== Neurospora crassa lia1 – Deoxyhypusine hydroxylase [Q7S891] ==

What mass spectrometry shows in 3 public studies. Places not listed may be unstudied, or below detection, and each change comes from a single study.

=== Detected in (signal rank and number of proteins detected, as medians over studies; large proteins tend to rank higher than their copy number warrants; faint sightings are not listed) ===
* cultured cells: #590 of 3200 (2 studies, 400 to 790)
* conidia: #1500 of 3600 (1 study)
* mycelium: #1600 of 3600 (1 study)